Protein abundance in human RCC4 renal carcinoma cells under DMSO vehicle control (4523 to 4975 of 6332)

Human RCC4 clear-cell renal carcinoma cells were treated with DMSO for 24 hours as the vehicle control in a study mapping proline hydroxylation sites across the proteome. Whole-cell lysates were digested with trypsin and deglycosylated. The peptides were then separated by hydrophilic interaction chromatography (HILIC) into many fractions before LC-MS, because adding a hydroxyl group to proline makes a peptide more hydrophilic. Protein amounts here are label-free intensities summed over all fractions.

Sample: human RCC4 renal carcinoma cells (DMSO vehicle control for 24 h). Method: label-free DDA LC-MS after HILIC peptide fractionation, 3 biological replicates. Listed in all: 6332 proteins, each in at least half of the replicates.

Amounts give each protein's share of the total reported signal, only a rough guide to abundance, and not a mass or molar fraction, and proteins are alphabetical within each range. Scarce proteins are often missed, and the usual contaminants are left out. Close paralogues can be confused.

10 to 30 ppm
gene name,accession,protein
ABCA3,Q99758,Phospholipid-transporting ATPase ABCA3
ABCB8,Q9NUT2,Mitochondrial potassium channel ATP-binding subunit
ABHD5,Q8WTS1,1-acylglycerol-3-phosphate O-acyltransferase ABHD5
ACBD6,Q9BR61,Acyl-CoA-binding domain-containing protein 6
ACOT8,O14734,Acyl-coenzyme A thioesterase 8
ACSL5,Q9ULC5,Long-chain-fatty-acid--CoA ligase 5
AKR1D1,P51857,Aldo-keto reductase family 1 member D1
AKT2,P31751,RAC-beta serine/threonine-protein kinase
ALDH3B1,P43353,Aldehyde dehydrogenase family 3 member B1
ALDH5A1,P51649,"Succinate-semialdehyde dehydrogenase, mitochondrial"
ALG9,Q9H6U8,"Alpha-1,2-mannosyltransferase ALG9"
ALKBH1,Q13686,Nucleic acid dioxygenase ALKBH1
ALPK3,Q96L96,Alpha-protein kinase 3
ANAPC16,Q96DE5,Anaphase-promoting complex subunit 16
ANAPC5,Q9UJX4,Anaphase-promoting complex subunit 5
ANKRD11,Q6UB99,Ankyrin repeat domain-containing protein 11
ANKRD39,Q53RE8,Ankyrin repeat domain-containing protein 39
ARAF,P10398,Serine/threonine-protein kinase A-Raf
ARHGAP21,Q5T5U3,Rho GTPase-activating protein 21
ARL4C,P56559,ADP-ribosylation factor-like protein 4C
ARL8A,Q96BM9,ADP-ribosylation factor-like protein 8A
ARMC1,Q9NVT9,Armadillo repeat-containing protein 1
ARMH3,Q5T2E6,Armadillo-like helical domain-containing protein 3
ARNT,P27540,Aryl hydrocarbon receptor nuclear translocator
ARRDC1,Q8N5I2,Arrestin domain-containing protein 1
ARVCF,O00192,Splicing regulator ARVCF
ASB9,Q96DX5,Ankyrin repeat and SOCS box protein 9
ATF2,P15336,Cyclic AMP-dependent transcription factor ATF-2
ATG13,O75143,Autophagy-related protein 13
ATG14,Q6ZNE5,Beclin 1-associated autophagy-related key regulator
ATG16L1,Q676U5,Autophagy-related protein 16-1
ATG9A,Q7Z3C6,Autophagy-related protein 9A
ATP2B4,P23634,Plasma membrane calcium-transporting ATPase 4
ATR,Q13535,Serine/threonine-protein kinase ATR
AVL9,Q8NBF6,Late secretory pathway protein AVL9 homolog
BACC1,Q8IXM2,BPTF-associated chromatin complex component 1
BAZ2A,Q9UIF9,Bromodomain adjacent to zinc finger domain protein 2A
BCAS3,Q9H6U6,BCAS3 microtubule associated cell migration factor
BCL2L1,Q07817,Bcl-2-like protein 1
BCS1L,Q9Y276,Mitochondrial chaperone BCS1
BMI1,P35226,Polycomb complex protein BMI-1
BMP2K,Q9NSY1,BMP-2-inducible protein kinase
BRD2,P25440,Bromodomain-containing protein 2
BRPF3,Q9ULD4,Bromodomain and PHD finger-containing protein 3
BUD23,O43709,18S rRNA (guanine-N(7))-methyltransferase
C1orf174,Q8IYL3,UPF0688 protein C1orf174
C1orf50,Q9BV19,Uncharacterized protein C1orf50
C2CD2,Q9Y426,C2 domain-containing protein 2
C2CD5,Q86YS7,C2 domain-containing protein 5
C8orf82,Q6P1X6,UPF0598 protein C8orf82
CACHD1,Q5VU97,VWFA and cache domain-containing protein 1
CACTIN,Q8WUQ7,Splicing factor Cactin
CASP9,P55211,Caspase-9
CC2D1B,Q5T0F9,Coiled-coil and C2 domain-containing protein 1B
CCDC127,Q96BQ5,Coiled-coil domain-containing protein 127
CCDC186,Q7Z3E2,Coiled-coil domain-containing protein 186
CCDC9,Q9Y3X0,Coiled-coil domain-containing protein 9
CCDC90B,Q9GZT6,"Coiled-coil domain-containing protein 90B, mitochondrial"
CCNY,Q8ND76,Cyclin-Y
CCSER2,Q9H7U1,Serine-rich coiled-coil domain-containing protein 2
CD82,P27701,CD82 antigen
CDC42BPA,Q5VT25,Serine/threonine-protein kinase MRCK alpha
CDCA2,Q69YH5,Cell division cycle-associated protein 2
CDK13,Q14004,Cyclin-dependent kinase 13
CENPB,P07199,Major centromere autoantigen B
CEP131,Q9UPN4,Centrosomal protein of 131 kDa
CGAS,Q8N884,Cyclic GMP-AMP synthase
CHAF1A,Q13111,Chromatin assembly factor 1 subunit A
CHD6,Q8TD26,Chromodomain-helicase-DNA-binding protein 6
CHD8,Q9HCK8,Chromodomain-helicase-DNA-binding protein 8
CHEK1,O14757,Serine/threonine-protein kinase Chk1
CHM,P24386,Rab proteins geranylgeranyltransferase component A 1
CHP1,Q99653,Calcineurin B homologous protein 1
CHST3,Q7LGC8,Carbohydrate sulfotransferase 3
CIAO2A,Q9H5X1,Cytosolic iron-sulfur assembly component 2A
CKAP2,Q8WWK9,Cytoskeleton-associated protein 2
CKS1B,P61024,Cyclin-dependent kinases regulatory subunit 1
CMC2,Q9NRP2,COX assembly mitochondrial protein 2 homolog
CMIP,Q8IY22,C-Maf-inducing protein
CMSS1,Q9BQ75,Protein CMSS1
CNOT7,Q9UIV1,CCR4-NOT transcription complex subunit 7
CNOT9,Q92600,CCR4-NOT transcription complex subunit 9
CNPY4,Q8N129,Protein canopy homolog 4
COG4,Q9H9E3,Conserved oligomeric Golgi complex subunit 4
COMMD1,Q8N668,COMM domain-containing protein 1
COMTD1,Q86VU5,Catechol O-methyltransferase domain-containing protein 1
COX7A2L,O14548,"Cytochrome c oxidase subunit 7A2-like, mitochondrial"
CPNE8,Q86YQ8,Copine-8
CRLF3,Q8IUI8,Cytokine receptor-like factor 3
CSNK1D,P48730,Casein kinase I isoform delta
CSTF2T,Q9H0L4,Cleavage stimulation factor subunit 2 tau variant
CTU2,Q2VPK5,Cytoplasmic tRNA 2-thiolation protein 2
CUSTOS,Q96C57,Protein CUSTOS
CYP20A1,Q6UW02,Cytochrome P450 20A1
D2HGDH,Q8N465,"D-2-hydroxyglutarate dehydrogenase, mitochondrial"
DCAKD,Q8WVC6,Dephospho-CoA kinase domain-containing protein
DCP1B,Q8IZD4,mRNA-decapping enzyme 1B
DDX51,Q8N8A6,ATP-dependent RNA helicase DDX51
DENND3,A2RUS2,DENN domain-containing protein 3
DENND5B,Q6ZUT9,DENN domain-containing protein 5B
DHRS1,Q96LJ7,Dehydrogenase/reductase SDR family member 1
DHRS7B,Q6IAN0,Dehydrogenase/reductase SDR family member 7B
DIAPH3,Q9NSV4,Protein diaphanous homolog 3
DIMT1,Q9UNQ2,Dimethyladenosine transferase
DIP2C,Q9Y2E4,Disco-interacting protein 2 homolog C
DMAC2,Q9NW81,Distal membrane-arm assembly complex protein 2
DNAJB4,Q9UDY4,DnaJ homolog subfamily B member 4
DNAJC25,Q9H1X3,DnaJ homolog subfamily C member 25
DOCK1,Q14185,Dedicator of cytokinesis protein 1
DPF2,Q92785,Zinc finger protein ubi-d4
DPY19L1,Q2PZI1,Protein C-mannosyl-transferase DPY19L1
DPY30,Q9C005,Protein dpy-30 homolog
DSN1,Q9H410,Kinetochore-associated protein DSN1 homolog
DVL2,O14641,Segment polarity protein dishevelled homolog DVL-2
DYNC2I2,Q96EX3,Cytoplasmic dynein 2 intermediate chain 2
EFCAB14,O75071,EF-hand calcium-binding domain-containing protein 14
EI24,O14681,Etoposide-induced protein 2.4 homolog
EMP3,P54852,Epithelial membrane protein 3
ENDOD1,O94919,Endonuclease domain-containing 1 protein
ERCC5,P28715,DNA excision repair protein ERCC-5
ERGIC2,Q96RQ1,Endoplasmic reticulum-Golgi intermediate compartment protein 2
ERI3,O43414,ERI1 exoribonuclease 3
EXOC6B,Q9Y2D4,Exocyst complex component 6B
EXOSC5,Q9NQT4,Exosome complex component RRP46
EYA3,Q99504,Protein phosphatase EYA3
F2R,P25116,Proteinase-activated receptor 1
FAM114A2,Q9NRY5,Protein FAM114A2
FAM171A2,A8MVW0,Protein FAM171A2
FANCI,Q9NVI1,Fanconi anemia group I protein
FBXO22,Q8NEZ5,F-box only protein 22
FCHO2,Q0JRZ9,F-BAR domain only protein 2
FN3K,Q9H479,Fructosamine-3-kinase
FOSL1,P15407,Fos-related antigen 1
FOSL2,P15408,Fos-related antigen 2
FOXO3,O43524,Forkhead box protein O3
FRMD6,Q96NE9,FERM domain-containing protein 6
FSAF1,Q8NDD1,40S small subunit processome assembly factor 1
GABPA,Q06546,GA-binding protein alpha chain
GAS2L3,Q86XJ1,GAS2-like protein 3
GATAD2B,Q8WXI9,Transcriptional repressor p66-beta
GEMIN2,O14893,Gem-associated protein 2
GLI3,P10071,Transcriptional activator GLI3
GLRX,P35754,Glutaredoxin-1
GNL1,P36915,Guanine nucleotide-binding protein-like 1
GPAT4,Q86UL3,Glycerol-3-phosphate acyltransferase 4
GPD1L,Q8N335,Glycerol-3-phosphate dehydrogenase 1-like protein
GPR180,Q86V85,Integral membrane protein GPR180
GRAMD2B,Q96HH9,GRAM domain-containing protein 2B
GRB10,Q13322,Growth factor receptor-bound protein 10
GRK6,P43250,G protein-coupled receptor kinase 6
GTF2B,Q00403,Transcription initiation factor IIB
GTF2H4,Q92759,General transcription factor IIH subunit 4
GTPBP6,O43824,Putative GTP-binding protein 6
GTSE1,Q9NYZ3,G2 and S phase-expressed protein 1
HABP4,Q5JVS0,Intracellular hyaluronan-binding protein 4
HEATR5B,Q9P2D3,HEAT repeat-containing protein 5B
HECTD3,Q5T447,E3 ubiquitin-protein ligase HECTD3
HELLS,Q9NRZ9,Lymphoid-specific helicase
HGD,Q93099,"Homogentisate 1,2-dioxygenase"
HINT3,Q9NQE9,Adenosine 5'-monophosphoramidase HINT3
HIP1,O00291,Huntingtin-interacting protein 1
HPF1,Q9NWY4,Histone PARylation factor 1
HPS3,Q969F9,BLOC-2 complex member HPS3
HSPA14,Q0VDF9,Heat shock 70 kDa protein 14
HTT,P42858,Huntingtin
HYI,Q5T013,Putative hydroxypyruvate isomerase
IER3IP1,Q9Y5U9,Immediate early response 3-interacting protein 1
IFIT1,P09914,Antiviral innate immune response effector IFIT1
IFIT3,O14879,Interferon-induced protein with tetratricopeptide repeats 3
IFT88,Q13099,Intraflagellar transport protein 88 homolog
IMPACT,Q9P2X3,Protein IMPACT
INTS12,Q96CB8,Integrator complex subunit 12
INTS4,Q96HW7,Integrator complex subunit 4
IRF2BP1,Q8IU81,Interferon regulatory factor 2-binding protein 1
ISCU,Q9H1K1,Iron-sulfur cluster assembly enzyme ISCU
ITPK1,Q13572,Inositol-tetrakisphosphate 1-kinase
ITPR1,Q14643,"Inositol 1,4,5-trisphosphate-gated calcium channel ITPR1"
ITPRIP,Q8IWB1,"Inositol 1,4,5-trisphosphate receptor-interacting protein"
JAG1,P78504,Protein jagged-1
JMJD4,Q9H9V9,2-oxoglutarate and iron-dependent oxygenase JMJD4
JMJD6,Q6NYC1,Bifunctional arginine demethylase and lysyl-hydroxylase JMJD6
KBTBD11,O94819,Kelch repeat and BTB domain-containing protein 11
KEAP1,Q14145,Kelch-like ECH-associated protein 1
KHDC4,Q7Z7F0,KH homology domain-containing protein 4
KIAA0319L,Q8IZA0,Dyslexia-associated protein KIAA0319-like protein
KIAA1191,Q96A73,Putative monooxygenase p33MONOX
KIAA1549,Q9HCM3,UPF0606 protein KIAA1549
KIDINS220,Q9ULH0,Kinase D-interacting substrate of 220 kDa
KIF26B,Q2KJY2,Kinesin-like protein KIF26B
KIFC3,Q9BVG8,Kinesin-like protein KIFC3
KIN,O60870,DNA/RNA-binding protein KIN17
KLC4,Q9NSK0,Kinesin light chain 4
KMT2B,Q9UMN6,Histone-lysine N-methyltransferase 2B
KMT2D,O14686,Histone-lysine N-methyltransferase 2D
KNL1,Q8NG31,Outer kinetochore KNL1 complex subunit KNL1
KYAT1,Q16773,Kynurenine--oxoglutarate transaminase 1
LAMA3,Q16787,Laminin subunit alpha-3
LCMT1,Q9UIC8,Leucine carboxyl methyltransferase 1
LETMD1,Q6P1Q0,LETM1 domain-containing protein 1
LHPP,Q9H008,Phospholysine phosphohistidine inorganic pyrophosphate phosphatase
LIG3,P49916,DNA ligase 3
LLGL2,Q6P1M3,LLGL scribble cell polarity complex component 2
LRRC57,Q8N9N7,Leucine-rich repeat-containing protein 57
LSG1,Q9H089,Large subunit GTPase 1 homolog
LTBR,P36941,Tumor necrosis factor receptor superfamily member 3
LXN,Q9BS40,Latexin
MANEA,Q5SRI9,"Glycoprotein endo-alpha-1,2-mannosidase"
MAP3K1,Q13233,Mitogen-activated protein kinase kinase kinase 1
MAP3K20,Q9NYL2,Mitogen-activated protein kinase kinase kinase 20
MAPRE2,Q15555,Microtubule-associated protein RP/EB family member 2
MATN2,O00339,Matrilin-2
MBD2,Q9UBB5,Methyl-CpG-binding domain protein 2
MBD3,O95983,Methyl-CpG-binding domain protein 3
MBLAC2,Q68D91,Acyl-coenzyme A thioesterase MBLAC2
MED29,Q9NX70,Mediator of RNA polymerase II transcription subunit 29
MED8,Q96G25,Mediator of RNA polymerase II transcription subunit 8
METTL26,Q96S19,Methyltransferase-like 26
MICOS10,Q5TGZ0,MICOS complex subunit MIC10
MICU2,Q8IYU8,"Calcium uptake protein 2, mitochondrial"
MIDEAS,Q6PJG2,Mitotic deacetylase-associated SANT domain protein
MIER1,Q8N108,Mesoderm induction early response protein 1
MMTAG2,Q9BU76,Multiple myeloma tumor-associated protein 2
MOB4,Q9Y3A3,MOB-like protein phocein
MOSPD2,Q8NHP6,Motile sperm domain-containing protein 2
MPG,P29372,DNA-3-methyladenine glycosylase
MRPS18C,Q9Y3D5,Small ribosomal subunit protein bS18m
MSH3,P20585,DNA mismatch repair protein Msh3
MTMR1,Q13613,Phosphatidylinositol-3-phosphate phosphatase MTMR1
MTMR14,Q8NCE2,"Phosphatidylinositol-3,5-bisphosphate 3-phosphatase MTMR14"
MTMR6,Q9Y217,"Phosphatidylinositol-3,5-bisphosphate 3-phosphatase MTMR6"
MTRR,Q9UBK8,Methionine synthase reductase
MYO18A,Q92614,Unconventional myosin-XVIIIa
N4BP1,O75113,NEDD4-binding protein 1
NADSYN1,Q6IA69,Glutamine-dependent NAD(+) synthetase
NAGLU,P54802,Alpha-N-acetylglucosaminidase
NBR1,Q14596,Next to BRCA1 gene 1 protein
NCAPD3,P42695,Condensin-2 complex subunit D3
NCK2,O43639,Cytoplasmic protein NCK2
NDC80,O14777,Kinetochore protein NDC80 homolog
NDFIP1,Q9BT67,NEDD4 family-interacting protein 1
NDUFAF1,Q9Y375,"Complex I intermediate-associated protein 30, mitochondrial"
NDUFAF7,Q7L592,"Protein arginine methyltransferase NDUFAF7, mitochondrial"
NEURL4,Q96JN8,Neuralized-like protein 4
NFIC,P08651,Nuclear factor 1 C-type
NFYC,Q13952,Nuclear transcription factor Y subunit gamma
NLRX1,Q86UT6,NLR family member X1
NME6,O75414,Nucleoside diphosphate kinase 6
NOCT,Q9UK39,Nocturnin
NSD3,Q9BZ95,Histone-lysine N-methyltransferase NSD3
NSMAF,Q92636,Protein FAN
NSMCE1,Q8WV22,Non-structural maintenance of chromosomes element 1 homolog
NSMCE2,Q96MF7,E3 SUMO-protein ligase NSE2
NUDT15,Q9NV35,Nucleotide triphosphate diphosphatase NUDT15
NUP42,O15504,Nucleoporin NUP42
NUSAP1,Q9BXS6,Nucleolar and spindle-associated protein 1
OSBPL3,Q9H4L5,Oxysterol-binding protein-related protein 3
OSMR,Q99650,Oncostatin-M-specific receptor subunit beta
OTUD4,Q01804,OTU domain-containing protein 4
OTUD6B,Q8N6M0,Deubiquitinase OTUD6B
OTUD7B,Q6GQQ9,OTU domain-containing protein 7B
OXA1L,Q15070,Mitochondrial inner membrane protein OXA1L
PAAF1,Q9BRP4,Proteasomal ATPase-associated factor 1
PANX1,Q96RD7,Pannexin-1
PARG,Q86W56,Poly(ADP-ribose) glycohydrolase
PARVB,Q9HBI1,Beta-parvin
PAXBP1,Q9Y5B6,PAX3- and PAX7-binding protein 1
PCIF1,Q9H4Z3,mRNA (2'-O-methyladenosine-N(6)-)-methyltransferase
PCYT2,Q99447,Ethanolamine-phosphate cytidylyltransferase
PDCL,Q13371,Phosducin-like protein
PDF,Q9HBH1,"Peptide deformylase, mitochondrial"
PECR,Q9BY49,Peroxisomal trans-2-enoyl-CoA reductase
PEX13,Q92968,Peroxisomal membrane protein PEX13
PGAP4,Q9BRR3,GPI-N-acetylgalactosamine transferase PGAP4
PHC2,Q8IXK0,Polyhomeotic-like protein 2
PHF14,O94880,PHD finger protein 14
PHLDA3,Q9Y5J5,Pleckstrin homology-like domain family A member 3
PIBF1,Q8WXW3,Progesterone-induced-blocking factor 1
PIK3CB,P42338,"Phosphatidylinositol 4,5-bisphosphate 3-kinase catalytic subunit beta isoform"
PINX1,Q96BK5,PIN2/TERF1-interacting telomerase inhibitor 1
PLCG2,P16885,"1-phosphatidylinositol 4,5-bisphosphate phosphodiesterase gamma-2"
PLEK2,Q9NYT0,Pleckstrin-2
PLEKHA7,Q6IQ23,Pleckstrin homology domain-containing family A member 7
PLEKHF2,Q9H8W4,Pleckstrin homology domain-containing family F member 2
PLSCR1,O15162,Phospholipid scramblase 1
POLD2,P49005,DNA polymerase delta subunit 2
POLR1F,Q3B726,DNA-directed RNA polymerase I subunit RPA43
POMP,Q9Y244,Proteasome maturation protein
POP4,O95707,Ribonuclease P protein subunit p29
POP7,O75817,Ribonuclease P protein subunit p20
PPIP5K1,Q6PFW1,Inositol hexakisphosphate and diphosphoinositol-pentakisphosphate kinase 1
PPOX,P50336,Protoporphyrinogen oxidase
PPP1R14C,Q8TAE6,Protein phosphatase 1 regulatory subunit 14C
PPP1R37,O75864,Protein phosphatase 1 regulatory subunit 37
PPP2CB,P62714,Serine/threonine-protein phosphatase 2A catalytic subunit beta isoform
PPP4R1,Q8TF05,Serine/threonine-protein phosphatase 4 regulatory subunit 1
PPP4R3A,Q6IN85,Serine/threonine-protein phosphatase 4 regulatory subunit 3A
PPP6R2,O75170,Serine/threonine-protein phosphatase 6 regulatory subunit 2
PRAG1,Q86YV5,Inactive tyrosine-protein kinase PRAG1
PREPL,Q4J6C6,Prolyl endopeptidase-like
PREX2,Q70Z35,"Phosphatidylinositol 3,4,5-trisphosphate-dependent Rac exchanger 2 protein"
PRKAG2,Q9UGJ0,5'-AMP-activated protein kinase subunit gamma-2
PRKAR1B,P31321,cAMP-dependent protein kinase type I-beta regulatory subunit
PRKD2,Q9BZL6,Serine/threonine-protein kinase D2
PRODH,O43272,"Proline dehydrogenase 1, mitochondrial"
PROSER2,Q86WR7,Proline and serine-rich protein 2
PRRC2B,Q5JSZ5,Protein PRRC2B
PRXL2C,Q7RTV5,Peroxiredoxin-like 2C
PTPRM,P28827,Receptor-type tyrosine-protein phosphatase mu
PYCR3,Q53H96,Pyrroline-5-carboxylate reductase 3
PYROXD1,Q8WU10,Pyridine nucleotide-disulfide oxidoreductase domain-containing protein 1
QRICH1,Q2TAL8,Transcriptional regulator QRICH1
RAB27A,P51159,Ras-related protein Rab-27A
RABL2B/RABL2A,Q9UNT1,Rab-like protein 2B
RAF1,P04049,RAF proto-oncogene serine/threonine-protein kinase
RAI1,Q7Z5J4,Retinoic acid-induced protein 1
RALGAPB,Q86X10,Ral GTPase-activating protein subunit beta
RALGPS2,Q86X27,Ras-specific guanine nucleotide-releasing factor RalGPS2
RASSF7,Q02833,Ras association domain-containing protein 7
RB1,P06400,Retinoblastoma-associated protein
RB1CC1,Q8TDY2,RB1-inducible coiled-coil protein 1
RBM12B,Q8IXT5,RNA-binding protein 12B
RBM45,Q8IUH3,RNA-binding protein 45
RBM4B,Q9BQ04,RNA-binding protein 4B
RCOR1,Q9UKL0,REST corepressor 1
RELN,P78509,Reelin
RFX1,P22670,MHC class II regulatory factor RFX1
RGS3,P49796,Regulator of G-protein signaling 3
RHBDD2,Q6NTF9,Rhomboid domain-containing protein 2
RHOT1,Q8IXI2,Mitochondrial Rho GTPase 1
RIPK2,O43353,Receptor-interacting serine/threonine-protein kinase 2
RNASEH1,O60930,Ribonuclease H1
RNF181,Q9P0P0,E3 ubiquitin-protein ligase RNF181
RNF25,Q96BH1,E3 ubiquitin-protein ligase RNF25
RPS19BP1,Q86WX3,Active regulator of SIRT1
RPS6KA1,Q15418,Ribosomal protein S6 kinase alpha-1
RPUSD2,Q8IZ73,Pseudouridylate synthase RPUSD2
RRM2,P31350,Ribonucleoside-diphosphate reductase subunit M2
RSBN1L,Q6PCB5,Lysine-specific demethylase RSBN1L
RUNX2,Q13950,Runt-related transcription factor 2
SAMHD1,Q9Y3Z3,Deoxynucleoside triphosphate triphosphohydrolase SAMHD1
SAP30BP,Q9UHR5,SAP30-binding protein
SBF1,O95248,Myotubularin-related protein 5
SBNO1,A3KN83,Protein strawberry notch homolog 1
SDE2,Q6IQ49,Splicing regulator SDE2
SDHC,Q99643,"Succinate dehydrogenase cytochrome b560 subunit, mitochondrial"
SDK1,Q7Z5N4,Protein sidekick-1
SEC14L2,O76054,SEC14-like protein 2
SELENOS,Q9BQE4,Selenoprotein S
SEPHS2,Q99611,"Selenide, water dikinase 2"
SFT2D3,Q587I9,Vesicle transport protein SFT2C
SH3BP5L,Q7L8J4,SH3 domain-binding protein 5-like
SH3RF1,Q7Z6J0,E3 ubiquitin-protein ligase SH3RF1
SHARPIN,Q9H0F6,Sharpin
SHROOM4,Q9ULL8,Protein Shroom4
SLC17A5,Q9NRA2,Sialin
SLC26A2,P50443,Sulfate transporter
SLC2A3/SLC2A14,P11169,"Solute carrier family 2, facilitated glucose transporter member 3"
SLC37A4,O43826,Glucose-6-phosphate exchanger SLC37A4
SLC39A6,Q13433,Zinc transporter ZIP6
SLC7A1,P30825,High affinity cationic amino acid transporter 1
SLFN5,Q08AF3,Schlafen family member 5
SMAP2,Q8WU79,Stromal membrane-associated protein 2
SMG8,Q8ND04,Nonsense-mediated mRNA decay factor SMG8
SMPD1,P17405,Sphingomyelin phosphodiesterase
SMPD2,O60906,Sphingomyelin phosphodiesterase 2
SNIP1,Q8TAD8,Smad nuclear-interacting protein 1
SNTA1,Q13424,Alpha-1-syntrophin
SNX25,Q9H3E2,Sorting nexin-25
SNX29,Q8TEQ0,Sorting nexin-29
SNX33,Q8WV41,Sorting nexin-33
SP3,Q02447,Transcription factor Sp3
SPAG1,Q07617,Sperm-associated antigen 1
SPAG5,Q96R06,Sperm-associated antigen 5
SPEN,Q96T58,Msx2-interacting protein
SPOUT1,Q5T280,28S rRNA (uridine-N(3))-methyltransferase
SPTBN2,O15020,"Spectrin beta chain, non-erythrocytic 2"
SREK1IP1,Q8N9Q2,Protein SREK1IP1
SRXN1,Q9BYN0,Sulfiredoxin-1
STAT5B,P51692,Signal transducer and activator of transcription 5B
STRIP1,Q5VSL9,Striatin-interacting protein 1
STX18,Q9P2W9,Syntaxin-18
STX2,P32856,Syntaxin-2
SYNRG,Q9UMZ2,Synergin gamma
TAB3,Q8N5C8,TGF-beta-activated kinase 1 and MAP3K7-binding protein 3
TACC3,Q9Y6A5,Transforming acidic coiled-coil-containing protein 3
TANK,Q92844,TRAF family member-associated NF-kappa-B activator
TBC1D23,Q9NUY8,TBC1 domain family member 23
TBC1D24,Q9ULP9,TBC1 domain family member 24
TBK1,Q9UHD2,Serine/threonine-protein kinase TBK1
TBL1X,O60907,F-box-like/WD repeat-containing protein TBL1X
TBPL1,P62380,TATA box-binding protein-like 1
TCP11L1,Q9NUJ3,T-complex protein 11-like protein 1
TEFM,Q96QE5,"Transcription elongation factor, mitochondrial"
TEX2,Q8IWB9,Testis-expressed protein 2
TFB2M,Q9H5Q4,"Dimethyladenosine transferase 2, mitochondrial"
THOC5,Q13769,THO complex subunit 5
THOC7,Q6I9Y2,THO complex subunit 7
TIMM10,P62072,Mitochondrial import inner membrane translocase subunit Tim10
TJAP1,Q5JTD0,Tight junction-associated protein 1
TMEM126A,Q9H061,Transmembrane protein 126A
TMEM160,Q9NX00,Transmembrane protein 160
TMEM209,Q96SK2,Transmembrane protein 209
TMEM259,Q4ZIN3,Membralin
TMF1,P82094,TATA element modulatory factor
TNFAIP2,Q03169,Tumor necrosis factor alpha-induced protein 2
TRAFD1,O14545,TRAF-type zinc finger domain-containing protein 1
TRMT5,Q32P41,tRNA (guanine(37)-N(1))-methyltransferase
TRMT61B,Q9BVS5,"tRNA (adenine(58)-N(1))-methyltransferase, mitochondrial"
TRPC4AP,Q8TEL6,Short transient receptor potential channel 4-associated protein
TRPM7,Q96QT4,Transient receptor potential cation channel subfamily M member 7
TRUB2,O95900,"Pseudouridylate synthase TRUB2, mitochondrial"
TTC21B,Q7Z4L5,Tetratricopeptide repeat protein 21B
TTC7B,Q86TV6,Tetratricopeptide repeat protein 7B
TUBGCP2,Q9BSJ2,Gamma-tubulin complex component 2
TWSG1,Q9GZX9,Twisted gastrulation protein homolog 1
TXNRD2,Q9NNW7,"Thioredoxin reductase 2, mitochondrial"
TYK2,P29597,Non-receptor tyrosine-protein kinase TYK2
UBE2E1,P51965,Ubiquitin-conjugating enzyme E2 E1
UBE2E2,Q96LR5,Ubiquitin-conjugating enzyme E2 E2
UBE2G2,P60604,Ubiquitin-conjugating enzyme E2 G2
UBE2L6,O14933,Ubiquitin/ISG15-conjugating enzyme E2 L6
UBN2,Q6ZU65,Ubinuclein-2
UFSP2,Q9NUQ7,Ufm1-specific protease 2
UHRF2,Q96PU4,E3 ubiquitin-protein ligase UHRF2
UNC93B1,Q9H1C4,Protein unc-93 homolog B1
UQCC4,Q4G0I0,Ubiquinol-cytochrome c reductase complex assembly factor 4
USP11,P51784,Ubiquitin carboxyl-terminal hydrolase 11
VAMP7,P51809,Vesicle-associated membrane protein 7
VANGL1,Q8TAA9,Vang-like protein 1
VARS2,Q5ST30,"Valine--tRNA ligase, mitochondrial"
VIPAS39,Q9H9C1,Spermatogenesis-defective protein 39 homolog
VPS18,Q9P253,Vacuolar protein sorting-associated protein 18 homolog
VPS41,P49754,Vacuolar protein sorting-associated protein 41 homolog
WDFY3,Q8IZQ1,WD repeat and FYVE domain-containing protein 3
WDR44,Q5JSH3,WD repeat-containing protein 44
WDR62,O43379,WD repeat-containing protein 62
WNK3,Q9BYP7,Serine/threonine-protein kinase WNK3
WRNIP1,Q96S55,ATPase WRNIP1
WWP2,O00308,NEDD4-like E3 ubiquitin-protein ligase WWP2
YIPF3,Q9GZM5,Protein YIPF3
ZDHHC5,Q9C0B5,Palmitoyltransferase ZDHHC5
ZFHX3,Q15911,Zinc finger homeobox protein 3
ZFTRAF1,P0DTL6,Zinc finger TRAF-type-containing protein 1
ZMIZ1,Q9ULJ6,Zinc finger MIZ domain-containing protein 1
ZMYM3,Q14202,Zinc finger MYM-type protein 3
ZMYND11,Q15326,Zinc finger MYND domain-containing protein 11
ZNF148,Q9UQR1,Zinc finger protein 148
ZNF598,Q86UK7,E3 ubiquitin-protein ligase ZNF598
ZNF644,Q9H582,Zinc finger protein 644
ZNF706,Q9Y5V0,Zinc finger protein 706
ZNFX1,Q9P2E3,NFX1-type zinc finger-containing protein 1
ZSCAN18,Q8TBC5,Zinc finger and SCAN domain-containing protein 18
ZZEF1,O43149,Zinc finger ZZ-type and EF-hand domain-containing protein 1